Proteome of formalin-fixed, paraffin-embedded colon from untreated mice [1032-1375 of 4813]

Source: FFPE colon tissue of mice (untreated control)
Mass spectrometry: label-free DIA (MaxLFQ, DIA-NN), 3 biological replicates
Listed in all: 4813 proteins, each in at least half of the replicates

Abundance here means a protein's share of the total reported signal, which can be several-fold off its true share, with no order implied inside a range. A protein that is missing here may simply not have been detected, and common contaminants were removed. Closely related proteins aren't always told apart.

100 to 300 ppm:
gene,protein
Aacs,Acetoacetyl-CoA synthetase
Acad9,"Complex I assembly factor ACAD9, mitochondrial"
Acadsb,"Short/branched chain specific acyl-CoA dehydrogenase, mitochondrial"
Acot2,"Acyl-coenzyme A thioesterase 2, mitochondrial"
Ak1,Adenylate kinase isoenzyme 1
Akr1b7,Aldo-keto reductase family 1 member B7
Akr7a2,Aflatoxin B1 aldehyde reductase member 2
Aldh7a1,Alpha-aminoadipic semialdehyde dehydrogenase
Ap1b1,AP-1 complex subunit beta-1
Asph,Aspartyl/asparaginyl beta-hydroxylase
Atp2b1,Plasma membrane calcium-transporting ATPase 1
Atp5mk,"ATP synthase F(0) complex subunit k, mitochondrial"
B3galt5,"Beta-1,3-galactosyltransferase 5"
Baiap2l1,BAR/IMD domain-containing adapter protein 2-like 1
Bcam,Basal cell adhesion molecule
Bclaf1,Bcl-2-associated transcription factor 1
Blvra,Biliverdin reductase A
Blvrb,Flavin reductase (NADPH)
Bola2,BolA-like protein 2
Bzw2,eIF5-mimic protein 1
Cap2,Adenylyl cyclase-associated protein 2
Capns1,Calpain small subunit 1
Capza1,F-actin-capping protein subunit alpha-1
Ccdc124,Coiled-coil domain-containing protein 124
Ccl6,C-C motif chemokine 6
Cd2ap,CD2-associated protein
Ceacam1,Cell adhesion molecule CEACAM1
Cgn,Cingulin
Cirbp,Cold-inducible RNA-binding protein
Clpp,"ATP-dependent Clp protease proteolytic subunit, mitochondrial"
Comt,Catechol O-methyltransferase
Cops3,COP9 signalosome complex subunit 3
Cops4,COP9 signalosome complex subunit 4
Cox5b,"Cytochrome c oxidase subunit 5B, mitochondrial"
Cpa3,Mast cell carboxypeptidase A
Cpne1,Copine-1
Cpt1a,"Carnitine O-palmitoyltransferase 1, liver isoform"
Crip2,Cysteine-rich protein 2
Crk,Adapter molecule crk
Csad,Cysteine sulfinic acid decarboxylase
Ctsd,Cathepsin D
Dcn,Decorin
Ddah1,"N(G),N(G)-dimethylarginine dimethylaminohydrolase 1"
Ddx17,Probable ATP-dependent RNA helicase DDX17
Dglucy,"D-glutamate cyclase, mitochondrial"
Dhcr7,7-dehydrocholesterol reductase
Dhrs1,Dehydrogenase/reductase SDR family member 1
Dhrs4,Dehydrogenase/reductase SDR family member 4
Dnaja1,DnaJ homolog subfamily A member 1
Dnm1l,Dynamin-1-like protein
Dynll2,"Dynein light chain 2, cytoplasmic"
Edf1,Endothelial differentiation-related factor 1
Efemp1,EGF-containing fibulin-like extracellular matrix protein 1
Eif2s2,Eukaryotic translation initiation factor 2 subunit 2
Eif3i,Eukaryotic translation initiation factor 3 subunit I
Eif3l,Eukaryotic translation initiation factor 3 subunit L
Eif5,Eukaryotic translation initiation factor 5
Eln,Elastin
Entpd2,Ectonucleoside triphosphate diphosphohydrolase 2
Esd,S-formylglutathione hydrolase
Fabp2,"Fatty acid-binding protein, intestinal"
Fam162a,Protein FAM162A
Fam234a,Protein FAM234A
Fcsk,L-fucose kinase
Fdps,Farnesyl pyrophosphate synthase
Fkbp4,Peptidyl-prolyl cis-trans isomerase FKBP4
Grb2,Growth factor receptor-bound protein 2
Gsk3b,Glycogen synthase kinase-3 beta
Gspt1,Eukaryotic peptide chain release factor GTP-binding subunit ERF3A
Hexa,Beta-hexosaminidase subunit alpha
Hnrnph2,Heterogeneous nuclear ribonucleoprotein H2
Hpx,Hemopexin
Hsd17b2,Estradiol 17-beta-dehydrogenase 2
Hsd17b4,Peroxisomal multifunctional enzyme type 2
Hspa4,Heat shock 70 kDa protein 4
Hspb8,Heat shock protein beta-8
Hsph1,Heat shock protein 105 kDa
Ist1,IST1 homolog
Jph2,Junctophilin-2
Kars1,Lysine--tRNA ligase
Kif5b,Kinesin-1 heavy chain
Klhl41,Kelch-like protein 41
Letm1,Mitochondrial proton/calcium exchanger protein
Lgals9,Galectin-9
Lman2,Vesicular integral-membrane protein VIP36
Lsm8,U6 snRNA-associated Sm-like protein LSm8
Ltbp4,Latent-transforming growth factor beta-binding protein 4
Lypla1,Acyl-protein thioesterase 1
Lypla2,Acyl-protein thioesterase 2
Magt1,Dolichyl-diphosphooligosaccharide--protein glycosyltransferase subunit MAGT1
Mat2a,S-adenosylmethionine synthase isoform type-2
Mrpl38,Large ribosomal subunit protein mL38
Msra,Mitochondrial peptide methionine sulfoxide reductase
Mtpn,Myotrophin
Myh13,"Myosin, heavy polypeptide 13, skeletal muscle"
Myo7b,Unconventional myosin-VIIb
Myot,Myotilin
Nars1,"Asparagine--tRNA ligase, cytoplasmic"
Ncstn,Nicastrin
Ndufa6,NADH dehydrogenase [ubiquinone] 1 alpha subcomplex subunit 6
Ndufa7,NADH dehydrogenase [ubiquinone] 1 alpha subcomplex subunit 7
Ndufab1,"Acyl carrier protein, mitochondrial"
Ndufb5,"NADH dehydrogenase [ubiquinone] 1 beta subcomplex subunit 5, mitochondrial"
Ndufs4,"NADH dehydrogenase [ubiquinone] iron-sulfur protein 4, mitochondrial"
Nop56,Nucleolar protein 56
Nsf,Vesicle-fusing ATPase
Nsun2,RNA cytosine C(5)-methyltransferase NSUN2
Nt5e,5'-nucleotidase
Osbp,Oxysterol-binding protein 1
P01631,Ig kappa chain V-II region 26-10
Pak2,Serine/threonine-protein kinase PAK 2
Palm,Paralemmin-1
Pepd,Xaa-Pro dipeptidase
Phpt1,14 kDa phosphohistidine phosphatase
Pklr,Pyruvate kinase PKLR
Pkp3,Plakophilin-3
Plxnb2,Plexin-B2
Ppif,"Peptidyl-prolyl cis-trans isomerase F, mitochondrial"
Prkar2a,cAMP-dependent protein kinase type II-alpha regulatory subunit
Psmc3,26S proteasome regulatory subunit 6A
Psmd2,26S proteasome non-ATPase regulatory subunit 2
Psmd3,26S proteasome non-ATPase regulatory subunit 3
Psmd9,26S proteasome non-ATPase regulatory subunit 9
Qdpr,Dihydropteridine reductase
Ralb,Ras-related protein Ral-B
Rbp2,Retinol-binding protein 2
Rcn3,Reticulocalbin-3
Sars1,"Serine--tRNA ligase, cytoplasmic"
Sec22b,Vesicle-trafficking protein SEC22b
Sec23b,Protein transport protein Sec23B
Sec31a,Protein transport protein Sec31A
Serpinc1,Antithrombin-III
Serpinh1,Serpin H1
Shmt1,"Serine hydroxymethyltransferase, cytosolic"
Smarcc2,SWI/SNF complex subunit SMARCC2
Smu1,WD40 repeat-containing protein SMU1
Smyd1,Histone-lysine N-methyltransferase Smyd1
Snrpa1,U2 small nuclear ribonucleoprotein A'
Snu13,NHP2-like protein 1
Src,Proto-oncogene tyrosine-protein kinase Src
Srrm2,Serine/arginine repetitive matrix protein 2
Stx12,Syntaxin-12
Synpo2l,Synaptopodin 2-like protein
Tbcb,Tubulin-folding cofactor B
Tjp1,Tight junction protein 1
Tjp2,Tight junction protein 2
Tmed2,Transmembrane emp24 domain-containing protein 2
Tpd52l2,Tumor protein D54
Tpt1,Translationally-controlled tumor protein
Trim72,Tripartite motif-containing protein 72
Ttc38,Tetratricopeptide repeat protein 38
Tubb2a,Tubulin beta-2A chain
Tubb5,Tubulin beta-5 chain
Txndc12,Thioredoxin domain-containing protein 12
Txndc5,Thioredoxin domain-containing protein 5
Txnl1,Thioredoxin-like protein 1
Uba2,SUMO-activating enzyme subunit 2
Ube2d2,Ubiquitin-conjugating enzyme E2 D2
Upf1,Regulator of nonsense transcripts 1
Uso1,General vesicular transport factor p115
Vamp3,Vesicle-associated membrane protein 3
Vwa8,von Willebrand factor A domain-containing protein 8

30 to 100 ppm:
gene_name,protein_name
Aars1,"Alanine--tRNA ligase, cytoplasmic"
Abcf1,ATP-binding cassette sub-family F member 1
Acbd3,Golgi resident protein GCP60
Acss1,"Acetyl-coenzyme A synthetase 2-like, mitochondrial"
Actl6a,Actin-like protein 6A
Afdn,Afadin
Ahsa1,Activator of 90 kDa heat shock protein ATPase homolog 1
Ap1g1,AP-1 complex subunit gamma-1
Ap1m2,AP-1 complex subunit mu-2
Apoa4,Apolipoprotein A-IV
Arglu1,Arginine and glutamate-rich protein 1
Arl8b,ADP-ribosylation factor-like protein 8B
Arpp19,cAMP-regulated phosphoprotein 19
Atp12a,Potassium-transporting ATPase alpha chain 2
Atp1a2,Sodium/potassium-transporting ATPase subunit alpha-2
Atp6v1e1,V-type proton ATPase subunit E 1
B3gnt3,"N-acetyllactosaminide beta-1,3-N-acetylglucosaminyltransferase 3"
Babam1,BRISC and BRCA1-A complex member 1
Bcas1,Breast carcinoma-amplified sequence 1 homolog
Bcat2,"Branched-chain-amino-acid aminotransferase, mitochondrial"
Bphl,Serine hydrolase BPHL
Bub3,Mitotic checkpoint protein BUB3
Capg,Macrophage-capping protein
Carhsp1,Calcium-regulated heat stable protein 1
Casp7,Caspase-7
Cbr2,Carbonyl reductase [NADPH] 2
Cbx3,Chromobox protein homolog 3
Ccar1,Cell division cycle and apoptosis regulator protein 1
Ccdc88c,Protein Daple
Chd4,Chromodomain-helicase-DNA-binding protein 4
Chga,Chromogranin-A
Chmp1a,Charged multivesicular body protein 1a
Chmp2a,Charged multivesicular body protein 2a
Cluh,Clustered mitochondria protein homolog
Cmc2,COX assembly mitochondrial protein 2 homolog
Copg2,Coatomer subunit gamma-2
Cops7a,COP9 signalosome complex subunit 7a
Cox7c,"Cytochrome c oxidase subunit 7C, mitochondrial"
Csde1,Cold shock domain-containing protein E1
Ctss,Cathepsin S
Cyp2s1,Cytochrome P450 2S1
Dbt,"Lipoamide acyltransferase component of branched-chain alpha-keto acid dehydrogenase complex, mitochondrial"
Dcps,m7GpppX diphosphatase
Ddi2,Protein DDI1 homolog 2
Ddx21,Nucleolar RNA helicase 2
Dhrs7,Dehydrogenase/reductase SDR family member 7
Dkc1,H/ACA ribonucleoprotein complex subunit DKC1
Dlg1,Disks large homolog 1
Dnajc11,DnaJ homolog subfamily C member 11
Dnpep,Aspartyl aminopeptidase
Dpep1,Dipeptidase 1
Ech1,"Delta(3,5)-Delta(2,4)-dienoyl-CoA isomerase, mitochondrial"
Echdc1,Ethylmalonyl-CoA decarboxylase
Eif3a,Eukaryotic translation initiation factor 3 subunit A
Eif3c,Eukaryotic translation initiation factor 3 subunit C
Eif3j1/Eif3j2,Eukaryotic translation initiation factor 3 subunit J-A
Eif4e,Eukaryotic translation initiation factor 4E
Emc8,ER membrane protein complex subunit 8
Epb41l1,Band 4.1-like protein 1
Erlin2,Erlin-2
Ethe1,"Persulfide dioxygenase ETHE1, mitochondrial"
F11r,Junctional adhesion molecule A
Farsa,Phenylalanine--tRNA ligase alpha subunit
Fgg,Fibrinogen gamma chain
Fhl1,Four and a half LIM domains protein 1
Fkbp3,Peptidyl-prolyl cis-trans isomerase FKBP3
Fubp1,Far upstream element-binding protein 1
Galk2,N-acetylgalactosamine kinase
Glrx3,Glutaredoxin-3
Gnas,Guanine nucleotide-binding protein G(s) subunit alpha isoforms XLas
Grhpr,Glyoxylate reductase/hydroxypyruvate reductase
Gsta1,Glutathione S-transferase A1
Gys1,"Glycogen [starch] synthase, muscle"
Hnrnpab,Heterogeneous nuclear ribonucleoprotein A/B
Hnrnpul1,Heterogeneous nuclear ribonucleoprotein U-like protein 1
Hprt1,Hypoxanthine-guanine phosphoribosyltransferase
Ide,Insulin-degrading enzyme
Ifitm3,Interferon-induced transmembrane protein 3
Impa2,Inositol monophosphatase 2
Kank2,KN motif and ankyrin repeat domain-containing protein 2
Kif13b,Kinesin family member 13B
Lamtor1,Ragulator complex protein LAMTOR1
Lars1,"Leucine--tRNA ligase, cytoplasmic"
Loxl1,Lysyl oxidase homolog 1
Magoh/Magohb,Protein mago nashi homolog
Maob,Amine oxidase [flavin-containing] B
Mapk13,Mitogen-activated protein kinase 13
Mapre2,Microtubule-associated protein RP/EB family member 2
Mat2b,Methionine adenosyltransferase 2 subunit beta
Matr3,Matrin-3
Mecr,"Enoyl-[acyl-carrier-protein] reductase, mitochondrial"
Metap2,Methionine aminopeptidase 2
Mpst,3-mercaptopyruvate sulfurtransferase
Mri1,Methylthioribose-1-phosphate isomerase
Mrps5,Small ribosomal subunit protein uS5m
Myg1,MYG1 exonuclease
Myo9b,Unconventional myosin-IXb
Myom3,Myomesin-3
Naca,"Nascent polypeptide-associated complex subunit alpha, muscle-specific form"
Nampt,Nicotinamide phosphoribosyltransferase
Nasp,Nuclear autoantigenic sperm protein
Nckap1,Nck-associated protein 1
Ndufa2,NADH dehydrogenase [ubiquinone] 1 alpha subcomplex subunit 2
Ndufs6,"NADH dehydrogenase [ubiquinone] iron-sulfur protein 6, mitochondrial"
Nqo1,NAD(P)H dehydrogenase [quinone] 1
Numa1,Nuclear mitotic apparatus protein 1
Otub1,Ubiquitin thioesterase OTUB1
Paics,Bifunctional phosphoribosylaminoimidazole carboxylase/phosphoribosylaminoimidazole succinocarboxamide synthetase
Papss1,Bifunctional 3'-phosphoadenosine 5'-phosphosulfate synthase 1
Pcp4l1,Purkinje cell protein 4-like protein 1
Pfdn2,Prefoldin subunit 2
Pgm2,Phosphopentomutase
Picalm,Phosphatidylinositol-binding clathrin assembly protein
Plcd1,"1-phosphatidylinositol 4,5-bisphosphate phosphodiesterase delta-1"
Plekha6,Pleckstrin homology domain-containing family A member 6
Plin4,Perilipin-4
Ppp3ca,Protein phosphatase 3 catalytic subunit alpha
Prkar1a,cAMP-dependent protein kinase type I-alpha regulatory subunit
Prmt5,Protein arginine N-methyltransferase 5
Psmb10,Proteasome subunit beta type-10
Psmd1,26S proteasome non-ATPase regulatory subunit 1
Psmd13,26S proteasome non-ATPase regulatory subunit 13
Psmd4,26S proteasome non-ATPase regulatory subunit 4
Psmd6,26S proteasome non-ATPase regulatory subunit 6
Ptgfrn,Prostaglandin F2 receptor negative regulator
Ptgis,Prostacyclin synthase
Ptgr3,Prostaglandin reductase-3
Ptpn11,Tyrosine-protein phosphatase non-receptor type 11
Pzp,Pregnancy zone protein
Rab18,Ras-related protein Rab-18
Rab2a,Ras-related protein Rab-2A
Rab35,Ras-related protein Rab-35
Rab5a,Ras-related protein Rab-5A
Rab5b,Ras-related protein Rab-5B
Ric8a,Chaperone Ric-8A
Rnasel,2-5A-dependent ribonuclease
Rnpep,Aminopeptidase B
Rpl14,Large ribosomal subunit protein eL14
Rps10,Small ribosomal subunit protein eS10
Ruvbl2,RuvB-like 2
Sap18,Histone deacetylase complex subunit SAP18
Sar1b,Small COPII coat GTPase SAR1B
Sec24c,"SEC24 related gene family, member C (S. cerevisiae), isoform CRA_a"
Septin2,Septin-2
Serpina1a,Alpha-1-antitrypsin 1-1
Serpinb5,Serpin B5
Sf3b3,Splicing factor 3B subunit 3
Sf3b6,Splicing factor 3B subunit 6
Sh3gl1,Endophilin-A2
Slc25a10,Mitochondrial dicarboxylate carrier
Smpdl3a,Cyclic GMP-AMP phosphodiesterase SMPDL3A
Sncg,Gamma-synuclein
Snrpf,Small nuclear ribonucleoprotein F
Sntb2,Beta-2-syntrophin
Snx3,Sorting nexin-3
Srrt,Serrate RNA effector molecule homolog
Ssbp1,"Single-stranded DNA-binding protein, mitochondrial"
Strap,Serine-threonine kinase receptor-associated protein
Stt3b,Dolichyl-diphosphooligosaccharide--protein glycosyltransferase subunit STT3B
Sult1c2,Sulfotransferase 1C2
Sumo1,Small ubiquitin-related modifier 1
Svil,Supervillin
Tcea1,Transcription elongation factor A protein 1
Thbs4,Thrombospondin-4
Tln2,Talin-2
Tmem11,"Transmembrane protein 11, mitochondrial"
Tmod3,Tropomodulin-3
Tmx3,Protein disulfide-isomerase TMX3
Top1,DNA topoisomerase 1
Tradd,Tumor necrosis factor receptor type 1-associated DEATH domain protein
Tubb6,Tubulin beta-6 chain
Uap1,UDP-N-acetylhexosamine pyrophosphorylase
Ubqln1,Ubiquilin-1
Uchl3,Ubiquitin carboxyl-terminal hydrolase isozyme L3
Uggt1,UDP-glucose:glycoprotein glucosyltransferase 1
Vapb,Vesicle-associated membrane protein-associated protein B
Vasp,Vasodilator-stimulated phosphoprotein
Vat1,Synaptic vesicle membrane protein VAT-1 homolog
Vcan,Versican core protein
Xdh,Xanthine dehydrogenase/oxidase
Ykt6,Synaptobrevin homolog YKT6
Znf207,BUB3-interacting and GLEBS motif-containing protein ZNF207